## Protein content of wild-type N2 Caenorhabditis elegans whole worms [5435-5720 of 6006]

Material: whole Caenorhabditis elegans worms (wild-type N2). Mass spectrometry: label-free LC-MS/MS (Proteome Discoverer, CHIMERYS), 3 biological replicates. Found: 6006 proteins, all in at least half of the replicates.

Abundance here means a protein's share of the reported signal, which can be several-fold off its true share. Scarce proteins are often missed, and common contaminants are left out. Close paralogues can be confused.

C05E7.2 (GM2 Activator Protein family member) [Q17670]: 0.96 ppm; CELE_D1086.6 (ShKT domain-containing protein) [O17729]: 0.96 ppm, found in 2 of 3; cfp-1 (CXXC-type zinc finger protein 1) [Q9XUE7]: 0.96 ppm; slc-17.6 (MFS domain-containing protein) [H2KZQ1]: 0.96 ppm, found in 2 of 3; B0334.5 (UPF0551 protein C8orf38-like protein, mitochondrial) [Q17477]: 0.95 ppm, found in 2 of 3; CELE_T25G12.6 (VWFA domain-containing protein) [Q22783]: 0.95 ppm; C03H12.1 (Thioredoxin domain-containing protein 11) [G5ECV3]: 0.95 ppm; CELE_T20D3.5 (Solute carrier family 25 member 51) [O01256]: 0.94 ppm; CELE_F45E1.1 (KfrA_N domain-containing protein) [Q09984]: 0.94 ppm; CELE_F26E4.2 (Tnp_DDE_dom domain-containing protein) [O18686]: 0.94 ppm, found in 2 of 3; syx-2 (Putative syntaxin-2) [Q20574]: 0.94 ppm; psr-1 (JmjC domain-containing protein) [U4PBL8]: 0.94 ppm; clec-78 (C-type LECtin) [Q20531]: 0.94 ppm, found in 2 of 3; C01C10.2 (MYM-type domain-containing protein) [Q6AHQ9]: 0.93 ppm; phat-6 (PHAryngeal gland Toxin-related) [Q22373]: 0.93 ppm; smg-7 (EST1_DNA_bind domain-containing protein) [G5EF47]: 0.93 ppm; CELE_Y37E11AM.4 (Ribonuclease P) [A0A1E1JKH1]: 0.93 ppm; gpap-1 (Golgi-resident PAp (PAP) 3-Phosphatase homolog) [Q5ZEQ3]: 0.93 ppm; cpg-22 (Chondroitin ProteoGlycan) [O01603]: 0.93 ppm; rde-2 (SH2 domain-containing protein) [Q19672]: 0.93 ppm; C01A2.2 (Uncharacterized protein) [Q9XVT7]: 0.92 ppm, found in 2 of 3; C18B12.4 (RING-type domain-containing protein) [Q9XX98]: 0.92 ppm; ikb-1 (Death domain-containing protein) [G5EFS1]: 0.92 ppm; CELE_R144.11 (DUF5683 domain-containing protein) [Q95QB7]: 0.92 ppm; tofu-1 (Schlafen-like protein 1) [O17608]: 0.92 ppm; rib-2 (Exostosin-like-3 homolog) [O01705]: 0.92 ppm; ndx-2 (Putative nudix hydrolase 2) [O61902]: 0.92 ppm; afmd-1 (Abhydrolase_3 domain-containing protein) [Q18974]: 0.92 ppm; rheb-1 (GTP-binding protein Rheb homolog 1) [P34443]: 0.92 ppm; fcho-1 (FCH domain Only (FCH stands for Fes/CIP4 homology domain)) [Q9TXS0]: 0.91 ppm.
CELE_R04B5.6 (Sorbitol dehydrogenase) [Q21703]: 0.91 ppm, found in 2 of 3; dgk-2 (Diacylglycerol kinase) [H2KYI9]: 0.91 ppm; CELE_F26A1.1 (Non-structural maintenance of chromosomes element 4) [Q19805]: 0.91 ppm; CELE_F42A10.9 (Gamma-glutamylcyclotransferase family protein) [Q65ZK1]: 0.91 ppm; tofu-7 (Twenty One u-rna (21U-RNA) biogenesis Fouled Up) [Q23486]: 0.91 ppm; rft-2 (Riboflavin transporter rft-2) [G4SDH4]: 0.91 ppm; CELE_T21D12.12 (Kunitz/Bovine pancreatic trypsin inhibitor domain protein) [O16784]: 0.9 ppm, found in 2 of 3; arrd-18 (Arrestin_C domain-containing protein) [Q9GYT5]: 0.9 ppm; CELE_Y108G3AL.2 (Pre-mRNA-splicing factor 38) [Q95Y35]: 0.9 ppm, found in 2 of 3; dep-1 (Receptor-type tyrosine-protein phosphatase dep-1) [G5EGJ9]: 0.9 ppm, found in 2 of 3; CELE_T04H1.2 (Tr-type G domain-containing protein) [Q22174]: 0.9 ppm, found in 2 of 3; snpc-1.1 (SNAPc (Small Nuclear RNA Activating Complex) homolog) [Q17694]: 0.9 ppm; CELE_F55A12.2 (Transmembrane protein) [H2KYZ8]: 0.9 ppm; gtf-2A2 (Transcription initiation factor IIA subunit 2) [Q9NEX2]: 0.9 ppm; cir-1 (CBF1-interacting co-repressor CIR N-terminal domain-containing protein) [G5EBE3]: 0.9 ppm; CELE_T28A11.16 (DUF19 domain-containing protein) [P91512]: 0.9 ppm; C04F5.8 (Methyltransf_25 domain-containing protein) [Q9GZD0]: 0.9 ppm; lin-25 (Protein lin-25) [Q10573]: 0.9 ppm; CELE_F53H1.3 (UDENN domain-containing protein) [O45074]: 0.89 ppm; CELE_ZK856.16 (Ovule protein) [A8WHN5]: 0.89 ppm, found in 2 of 3; CELE_F11G11.5 (Brain protein I3) [P91245]: 0.89 ppm; ekl-7 (PEHE domain-containing protein) [X5M5Y4]: 0.89 ppm; cdk-2 (Cyclin-dependent kinase 2) [O61847]: 0.89 ppm; tbcc-1 (Tubulin-folding cofactor C) [Q3V5J2]: 0.89 ppm; CELE_F11A5.9 (MFS domain-containing protein) [O17785]: 0.89 ppm; set-10 (MYND-type domain-containing protein) [Q9XV44]: 0.89 ppm; yap-1 (Yes-associated protein homolog 1) [Q19404]: 0.88 ppm; CELE_R03H10.1 (FBA_2 domain-containing protein) [Q9GYL7]: 0.88 ppm, found in 2 of 3; paqr-2 (Progestin and AdipoQ Receptor family) [Q9N536]: 0.88 ppm; adal-1 (Adenosine deaminase-like protein) [Q8IG39]: 0.88 ppm.
ttr-37 (TransThyretin-Related family domain) [O16586]: 0.88 ppm, found in 2 of 3; acl-4 (PlsC domain-containing protein) [Q9N5S8]: 0.88 ppm, found in 2 of 3; B0511.7 (FHA domain-containing protein) [O61817]: 0.88 ppm; F47D12.9 (Uncharacterized WD repeat-containing protein F47D12.9) [Q09392]: 0.87 ppm; C10G11.6 (Verprolin-like) [E5QCF3]: 0.87 ppm; arl-3 (ADP-ribosylation factor-like protein 3) [O45379]: 0.87 ppm; CELE_E03H12.7 (Uncharacterized protein) [O02129]: 0.87 ppm; CELE_Y4C6B.1 (WH2 domain-containing protein) [Q9UB01]: 0.87 ppm, found in 2 of 3; apc-10 (Anaphase-promoting complex subunit 10) [H2L2B8]: 0.87 ppm; CELE_F56F11.2 (BTB domain-containing protein) [Q9TZ63]: 0.87 ppm; ipla-6 (PNPLA domain-containing protein) [Q8MXR3]: 0.87 ppm; lep-2 (E3 ubiquitin-protein ligase makorin) [Q9N373]: 0.87 ppm; exc-7 (ELAV-like protein 1) [Q20084]: 0.87 ppm, found in 2 of 3; vps-52 (Vacuolar protein sorting-associated protein 52 homolog) [G5EFV8]: 0.87 ppm; cyp-33c9 (CYtochrome P450 family) [O16482]: 0.87 ppm; cdh-7 (CaDHerin family) [O62328]: 0.87 ppm, found in 2 of 3; fbxa-19 (F-box domain-containing protein) [Q95XB8]: 0.86 ppm; CELE_F30F8.5 (MATH domain-containing protein) [A5JYV7]: 0.86 ppm; CELE_T28A8.3 (SPK domain-containing protein) [Q9XU06]: 0.86 ppm, found in 2 of 3; clec-218 (C-type LECtin) [Q4W528]: 0.86 ppm, found in 2 of 3; asp-8 (Peptidase A1 domain-containing protein) [O16338]: 0.86 ppm; CELE_F25H9.6 (Flavoprotein domain-containing protein) [P91988]: 0.86 ppm, found in 2 of 3; F47D12.3 (Uncharacterized protein F47D12.3) [Q09389]: 0.86 ppm, found in 2 of 3; CELE_ZK792.1 (2,3-bisphosphoglycerate 3-phosphatase) [Q95PW2]: 0.85 ppm; rab-30 (RAB family) [Q9XWZ3]: 0.85 ppm, found in 2 of 3; T16H12.3 (Uncharacterized protein T16H12.3) [P34566]: 0.85 ppm; ari-1.3 (RBR-type E3 ubiquitin transferase) [O01963]: 0.85 ppm; duo-1 (Deubiquitylating with USP/UBP and OTU domains) [Q7JLI8]: 0.85 ppm; clec-180 (C-type lectin domain-containing protein 180) [Q19970]: 0.85 ppm; nab-1 (Neurabin-1) [H2KYW1]: 0.84 ppm.
inpp-5K (Inositol polyphosphate 5-phosphatase) [P34370]: 0.84 ppm, found in 2 of 3; C17E4.6 (Vacuolar protein sorting-associated protein 72 homolog) [Q93230]: 0.84 ppm; CELE_T27D12.1 (MFS domain-containing protein) [D1MN75]: 0.84 ppm, found in 2 of 3; egl-18 (Putative transcription factor egl-18) [G5EGF4]: 0.84 ppm; CELE_F59A6.5 (Phorbol-ester/DAG-type domain-containing protein) [Q21025]: 0.84 ppm; oef-1 (Oocyte Excluded Factor) [G4SGI5]: 0.84 ppm; CELE_T01C3.2 (Transcription and mRNA export factor ENY2) [Q22056]: 0.84 ppm; CELE_F02E8.4 (Non-specific serine/threonine protein kinase) [Q19122]: 0.84 ppm; tofu-2 (Schlafen-like protein 2) [Q19614]: 0.83 ppm; chtl-1 (Choline transporter-like protein 1) [Q20026]: 0.83 ppm; CELE_R144.10 (Coiled-coil domain-containing protein 25) [Q9BI75]: 0.83 ppm; alfa-1 (ALS/FTD Associated gene homolog) [Q95QK5]: 0.83 ppm; lips-17 (LIPaSe related) [Q09611]: 0.83 ppm; CELE_Y41C4A.8 (DUF3105 domain-containing protein) [Q9XWU5]: 0.83 ppm; hir-1 (receptor protein-tyrosine kinase) [O76385]: 0.83 ppm, found in 2 of 3; col-104 (Col_cuticle_N domain-containing protein) [O44174]: 0.82 ppm; clec-223 (C-type LECtin) [O17562]: 0.82 ppm; tes-1 (TEStin (Human testis-derived transcript) homolog) [Q17525]: 0.82 ppm; CELE_K08E7.8 (Leucine-rich repeat domain-containing protein) [Q21347]: 0.82 ppm; CELE_F18A11.2 (CRAL-TRIO domain-containing protein) [O01324]: 0.82 ppm; CELE_F15D3.6 (PRELI/MSF1 domain-containing protein) [O62173]: 0.81 ppm; wee-1.3 (Membrane-associated tyrosine- and threonine-specific cdc2-inhibitory kinase wee-1.3) [O18209]: 0.81 ppm; C01F1.6 (Ankyrin_rpt-contain_dom domain-containing protein) [Q17555]: 0.81 ppm, found in 2 of 3; pde-2 (Probable 3',5'-cyclic phosphodiesterase pde-2) [P30645]: 0.81 ppm; CELE_Y61A9LA.3 (C2H2-type domain-containing protein) [Q8MXS5]: 0.81 ppm, found in 2 of 3; Y52B11A.3 (Cytochrome-b5 reductase) [A0A7R9SUJ3]: 0.81 ppm; mtm-9 (Myotubularin-related protein 9) [Q965W9]: 0.81 ppm; C54G4.7 (AB hydrolase-1 domain-containing protein) [Q18852]: 0.8 ppm; tin-9.2 (Mitochondrial import inner membrane translocase subunit Tim10B) [Q9Y0V2]: 0.8 ppm, found in 2 of 3; sto-4 (Stomatin-4) [Q22165]: 0.8 ppm.
CELE_F45G2.7 (COMM domain-containing protein) [O62249]: 0.8 ppm, found in 2 of 3; sand-1 (Vacuolar fusion protein MON1 homolog) [Q9BI89]: 0.8 ppm; C26E6.12 (OBG-type G domain-containing protein) [Q95QU5]: 0.8 ppm, found in 2 of 3; rnh-2 (Ribonuclease H2 subunit A) [Q9U6P6]: 0.8 ppm; C15A11.7 (Uncharacterized protein) [Q93211]: 0.8 ppm; CELE_Y7A9A.1 (Gamma-glutamyltransferase) [O18256]: 0.8 ppm; CELE_ZK1067.3 (Uncharacterized protein) [Q23389]: 0.8 ppm; ags-3 (Activator of G protein Signalling) [Q19955]: 0.8 ppm; exc-9 (LIM zinc-binding domain-containing protein) [Q19641]: 0.79 ppm, found in 2 of 3; memb-1 (Golgi SNAP receptor complex member 2 homolog memb-1) [P41941]: 0.79 ppm, found in 2 of 3; snpc-4 (snRNA-activating protein complex subunit 4 homolog) [P91868]: 0.79 ppm, found in 2 of 3; CELE_Y34B4A.4 (CAP-Gly domain-containing protein) [H2KZX7]: 0.79 ppm; klp-16 (Kinesin like protein) [G5ECC0]: 0.79 ppm, found in 2 of 3; abts-4 (Anion transporter ABTS-4a) [Q58QG8]: 0.79 ppm; cpg-24 (Chondroitin ProteoGlycan) [Q8WSN8]: 0.79 ppm; CELE_M01E5.2 (OBG-type G domain-containing protein) [O45691]: 0.78 ppm; nfi-1 (Nuclear factor I family protein) [Q5H9N3]: 0.78 ppm; CELE_F10C2.5 (alpha-1,2-Mannosidase) [P90830]: 0.78 ppm, found in 2 of 3; B0001.3 (DUF4210 domain-containing protein) [Q17412]: 0.78 ppm; C15B12.1 (Putative sarcosine oxidase) [Q18006]: 0.78 ppm; nhr-8 (Nuclear hormone receptor family member nhr-8) [Q9XYB7]: 0.78 ppm; C18A11.3 (DUF4309 domain-containing protein) [Q18068]: 0.78 ppm; kbp-5 (KNL (Kinetochore null) Binding Protein) [O44956]: 0.78 ppm; EEED8.3 (Uncharacterized protein EEED8.3) [Q09294]: 0.78 ppm; glt-3 (Putative sodium-dependent excitatory amino acid transporter glt-3) [Q21353]: 0.77 ppm; CELE_Y52E8A.3 (Thioredoxin domain-containing protein) [Q9N3H9]: 0.77 ppm, found in 2 of 3; ect-2 (ECT2 (Mammalian Rho GEF) homolog) [Q9U364]: 0.77 ppm; C03B1.14 (CHANNEL_COLICIN domain-containing protein) [Q95QY5]: 0.77 ppm, found in 2 of 3; gpa-17 (G Protein, Alpha subunit) [Q9N4F4]: 0.77 ppm, found in 2 of 3; CELE_Y37D8A.25 (PH domain-containing protein) [Q7YTJ3]: 0.77 ppm.
CELE_M7.8 (N-acetyltransferase domain-containing protein) [Q21589]: 0.77 ppm; CELE_K08C7.6 (GLPGLI family protein) [G5EBP0]: 0.76 ppm; lab-2 (Long Arms of the Bivalent protein) [Q8WQE8]: 0.76 ppm; CELE_T01G1.2 (Transmembrane protein) [O45723]: 0.76 ppm, found in 2 of 3; egl-27 (Egg-laying defective protein 27) [A0A0K3AQW8]: 0.76 ppm; hpo-10 (SAC3_GANP domain-containing protein) [H2KZ29]: 0.76 ppm, found in 2 of 3; C56A3.6 (Calcium uptake protein 3, mitochondrial) [A0A486WWU3]: 0.76 ppm, found in 2 of 3; ndx-3 (Nudix hydrolase 3) [Q23236]: 0.76 ppm; CELE_Y94H6A.3 (PRP16) [Q9N2X1]: 0.75 ppm; ida-1 (Receptor-type tyrosine-protein phosphatase-like ida-1) [G5EGJ5]: 0.75 ppm; aman-3 (Alpha-mannosidase) [O01574]: 0.74 ppm; CELE_Y37A1B.7 (Apple domain-containing protein) [Q9XXG7]: 0.74 ppm, found in 2 of 3; ugt-25 (UDP-glucuronosyltransferase) [P91039]: 0.73 ppm; F58A4.6 (Uncharacterized protein F58A4.6) [P34473]: 0.73 ppm, found in 2 of 3; ora-1 (Onchocerca Related Antigen family) [O45098]: 0.73 ppm; agr-1 (AGRin (Synaptic protein) homolog) [G5EG68]: 0.73 ppm; ubh-3 (Ubiquitin carboxyl-terminal hydrolase) [Q965V9]: 0.73 ppm, found in 2 of 3; jmjd-1.2 (JmjC domain-containing protein) [U4PB84]: 0.73 ppm; tebp-1 (Double-strand telomeric DNA-binding proteins 1) [O62329]: 0.73 ppm; CELE_Y48C3A.18 (Threonylcarbamoyl-AMP synthase) [Q9NAF8]: 0.73 ppm; crn-6 (Cell death-related nuclease 6) [P34508]: 0.73 ppm; CELE_K08B12.3 (Haloacid dehalogenase-like hydrolase domain-containing protein 2) [O01581]: 0.72 ppm, found in 2 of 3; bcmo-2 (Beta-Carotene 15,15'-MonoOxygenase) [Q9TXT9]: 0.72 ppm; CELE_F10D11.6 (BPI2 domain-containing protein) [H9G2Z8]: 0.72 ppm; cgt-3 (Ceramide glucosyltransferase 3) [Q21054]: 0.72 ppm; snt-3 (SyNapTotagmin) [Q965S5]: 0.72 ppm; mre-11 (Double-strand break repair protein mre-11) [Q23255]: 0.72 ppm; acs-6 (Fatty Acid CoA Synthetase family) [Q23404]: 0.72 ppm; CELE_Y110A2AR.1 (Receptor expression-enhancing protein) [Q9N488]: 0.72 ppm; CELE_Y87G2A.1 (Uncharacterized protein) [Q9U1Q6]: 0.72 ppm.
F20H11.1 (Differentially expressed in FDCP 8 homolog) [O01738]: 0.71 ppm; lact-2 (Beta-lactamase domain-containing protein 2) [Q09621]: 0.71 ppm, found in 2 of 3; CELE_M70.4 (ILEI domain-containing protein) [Q688B0]: 0.71 ppm; C31H2.4 (Putative protein C31H2.4) [Q18347]: 0.71 ppm; btf-1 (BTAF (TBP-associated factor) homolog) [G5EF07]: 0.71 ppm; tbc-13 (Rab-GAP TBC domain-containing protein) [Q20436]: 0.71 ppm; nhr-35 (Nuclear hormone receptor family member nhr-35) [Q17771]: 0.71 ppm, found in 2 of 3; fut-6 (Alpha-(1,3)-fucosyltransferase fut-6) [G5EEE1]: 0.71 ppm; CELE_F49C5.11 (DUF281 domain-containing protein) [D6R8X6]: 0.71 ppm; asah-1 (Acid ceramidase) [O45686]: 0.7 ppm; nac-1 (Sodium-dependent low-affinity dicarboxylate transporter 1) [Q93655]: 0.7 ppm; CELE_F28E10.1 (Flocculation protein FLO11-like) [U4PAK4]: 0.7 ppm; CELE_F54D5.2 (Decapping nuclease) [Q20768]: 0.7 ppm, found in 2 of 3; F54C8.1 (Probable 3-hydroxyacyl-CoA dehydrogenase F54C8.1) [P34439]: 0.69 ppm; CELE_H03E18.1 (PAN domain protein) [Q94248]: 0.69 ppm, found in 2 of 3; dkf-2 (Serine/threonine-protein kinase dkf-2) [O45818]: 0.69 ppm; CELE_Y55F3C.17 (Translation initiation factor IF-2) [A0A2U9ZY79]: 0.68 ppm, found in 2 of 3; CELE_F46B6.4 (Hflx-type G domain-containing protein) [Q20446]: 0.68 ppm; CELE_ZK470.2 (Growth-regulating factor) [H2KZP7]: 0.68 ppm; CELE_T04F3.4 (MCFD2 protein) [Q22159]: 0.68 ppm; aex-6 (small monomeric GTPase) [G5EBS5]: 0.68 ppm, found in 2 of 3; C08B6.3 (Glycosyltransferase family 92 protein) [Q17815]: 0.68 ppm; C33D9.13 (Uncharacterized protein) [C6KRJ1]: 0.67 ppm, found in 2 of 3; arp-6 (Actin-like protein C08B11.6) [Q09443]: 0.67 ppm; gphr-1 (Golgi pH Regulator) [Q9U1S3]: 0.67 ppm; cyp-33c8 (CYtochrome P450 family) [O02641]: 0.67 ppm; CELE_T05A7.1 (Uncharacterized protein) [Q22207]: 0.67 ppm; nhl-1 (RING finger protein nhl-1) [Q03601]: 0.67 ppm; CELE_ZK180.6 (Prion-like-(Q/N-rich)-domain-bearing protein) [Q23447]: 0.67 ppm; CELE_R04D3.2 (Uncharacterized protein) [Q21712]: 0.67 ppm.
lrp-2 (Low-density lipoprotein RecePtor related) [O01768]: 0.66 ppm; slcr-46.1 (SoLute Carrier family Related) [H2KZC0]: 0.66 ppm; CELE_M03C11.6 (BBS2_C domain-containing protein) [Q21485]: 0.66 ppm; fbxa-4 (F-box domain-containing protein) [G4SG25]: 0.66 ppm; CELE_F13G3.7 (Mitochondrial carrier protein) [Q19422]: 0.66 ppm; pdzd-8 (PDZ Domain containing) [A0A486WTK6]: 0.65 ppm; nfyb-1 (Nuclear transcription factor Y subunit nfyb-1) [O17286]: 0.65 ppm, found in 2 of 3; cyk-4 (CYtoKinesis defect) [Q9XUS9]: 0.65 ppm; CELE_Y105E8A.20 (Methionine--tRNA ligase, mitochondrial) [B3KYC0]: 0.65 ppm; CELE_Y106G6D.5 (Helicase ATP-binding domain-containing protein) [A0A0K2WNK1]: 0.65 ppm; plpp-1.1 (AcidPPc domain-containing protein) [A0A238UKJ7]: 0.65 ppm; F36G3.1 (Uncharacterized protein F36G3.1) [Q09560]: 0.64 ppm; CELE_K09C4.10 (SPK domain-containing protein) [Q21380]: 0.64 ppm, found in 2 of 3; C56C10.9 (45 kDa calcium-binding protein) [Q18887]: 0.64 ppm; ced-12 (ELMO domain-containing protein) [V5Z1T2]: 0.64 ppm; dsbn-1 (Dysbindin protein homolog) [Q9XWQ1]: 0.64 ppm; C05C10.7 (Uncharacterized protein) [Q8I4N1]: 0.64 ppm; CELE_Y49F6C.8 (Mediator of RNA polymerase II transcription subunit 21) [Q9TYJ3]: 0.64 ppm, found in 2 of 3; hpl-1 (Chromobox protein homolog hpl-1) [G5EET5]: 0.64 ppm, found in 2 of 3; atat-2 (Alpha-tubulin N-acetyltransferase 2) [Q23192]: 0.63 ppm, found in 2 of 3; CELE_R02D5.3 (Ground-like domain-containing protein) [Q21635]: 0.63 ppm, found in 2 of 3; pcm-1 (Protein-L-isoaspartate O-methyltransferase) [Q27873]: 0.63 ppm, found in 2 of 3; lido-15 (LIn-8 Domain containing) [Q9TZ87]: 0.63 ppm; CELE_Y56A3A.16 (DUF4206 domain-containing protein) [G2HK08]: 0.63 ppm; zfp-3 (C3H1-type domain-containing protein) [H2KZI6]: 0.63 ppm, found in 2 of 3; pst-2 (Adenosine 3'-phospho 5'-phosphosulfate transporter 2) [Q20787]: 0.62 ppm; magu-3 (Guanylate kinase-like domain-containing protein) [P91182]: 0.62 ppm; CELE_T20B5.2 (Uncharacterized protein) [Q22600]: 0.62 ppm; lys-6 (LYSozyme) [Q20968]: 0.62 ppm; kin-4 (non-specific serine/threonine protein kinase) [H9G328]: 0.62 ppm.
nhx-4 (Sodium/hydrogen exchanger) [G5EDU2]: 0.62 ppm; CELE_F16F9.3 (EF-hand domain-containing protein) [A8WFM7]: 0.62 ppm, found in 2 of 3; CELE_F58E6.5 (Major sperm protein) [Q20981]: 0.62 ppm, found in 2 of 3; zipt-2.1 (Zrt (ZRT), Irt- (IRT-) like Protein Transporter) [Q6BEU0]: 0.61 ppm; asah-2 (Probable acid ceramidase) [Q09551]: 0.61 ppm; catp-4 (Sodium/potassium-transporting ATPase subunit alpha) [G5EFV6]: 0.61 ppm; F11A10.5 (Protein ST7 homolog) [Q19337]: 0.61 ppm; twk-8 (TWiK family of potassium channels) [Q23297]: 0.61 ppm; ugt-57 (glucuronosyltransferase) [Q19082]: 0.61 ppm; mtpn-1 (Ankyrin_rpt-contain_dom domain-containing protein) [Q18587]: 0.6 ppm; gfl-1 (YEATS domain-containing protein) [Q21501]: 0.6 ppm, found in 2 of 3; pph-4.2 (Serine/threonine-protein phosphatase 4 catalytic subunit 2) [Q9XTT8]: 0.6 ppm; rnf-121 (E3 ubiquitin ligase rnf-121) [Q09251]: 0.6 ppm, found in 2 of 3; C31E10.5 (Coiled-coil domain-containing protein 93) [Q93309]: 0.6 ppm; cup-4 (Acetylcholine receptor-like protein cup-4) [P34271]: 0.6 ppm; mlt-9 (MAM domain-containing protein) [Q9U3K4]: 0.6 ppm, found in 2 of 3; CELE_R03H10.2 (Transmembrane protein) [Q9GYM4]: 0.6 ppm; CELE_H41C03.1 (CRAL-TRIO domain-containing protein) [O76636]: 0.6 ppm; aip-1 (Arsenite Inducible Protein) [Q9XUW8]: 0.6 ppm; sas-5 (Spindle assembly abnormal protein 5) [Q20010]: 0.6 ppm; dpy-10 (Cuticle collagen dpy-10) [P35800]: 0.59 ppm, found in 2 of 3; CELE_Y105E8B.9 (Beta-glucuronidase) [Q95Q32]: 0.59 ppm; efl-2 (Transcription factor efl-2) [A5HWA8]: 0.59 ppm; CELE_F25E5.1 (RING-type domain-containing protein) [O76657]: 0.59 ppm, found in 2 of 3; CELE_R05G9.3 (Transmembrane protein) [Q966H1]: 0.59 ppm; CELE_F22B5.4 (Mitochondrial cytochrome c oxidase subunit VIa) [Q19708]: 0.58 ppm, found in 2 of 3; fbxa-101 (FTH domain-containing protein) [G5EDX9]: 0.58 ppm; B0261.7 (Zf-tcix domain-containing protein) [O01442]: 0.58 ppm; odc-1 (Ornithine decarboxylase) [P41931]: 0.58 ppm; pho-4 (Intestinal acid PHOsphatase) [Q22525]: 0.58 ppm, found in 2 of 3.
cdr-1 (CaDmium Responsive) [G5EE89]: 0.58 ppm, found in 2 of 3; CELE_K11E4.2 (SH2 domain-containing protein) [Q21429]: 0.58 ppm; CELE_F23H11.4 (Rho-GAP domain-containing protein) [H2KZV4]: 0.58 ppm; eri-1 (3'-5' exonuclease eri-1) [O44406]: 0.58 ppm; oac-59 (Acyl_transf_3 domain-containing protein) [A3QMB6]: 0.58 ppm; F35H12.5 (Uncharacterized protein F35H12.5) [Q8WT51]: 0.58 ppm; mtg-1 (CP-type G domain-containing protein) [G4SNS6]: 0.58 ppm, found in 2 of 3; cdt-1 (CDT1 domain-containing protein) [Q86S68]: 0.58 ppm; xnd-1 (X chromosome NonDisjunction factor) [O45134]: 0.58 ppm; gbh-1 (Probable gamma-butyrobetaine dioxygenase) [Q19000]: 0.58 ppm; CELE_Y43C5B.3 (Solute carrier family 25 member 44) [G5EDJ9]: 0.58 ppm; CELE_M03B6.3 (Uncharacterized protein) [G5EGM4]: 0.57 ppm; cmk-1 (Calcium/calmodulin-dependent protein kinase type 1) [Q9TXJ0]: 0.57 ppm; lab-1 (Long arms of the bivalent protein 1) [Q17604]: 0.57 ppm; ZK637.14 (Uncharacterized RING finger protein ZK637.14) [P30631]: 0.57 ppm; oac-20 (NRF domain-containing protein) [O45470]: 0.56 ppm.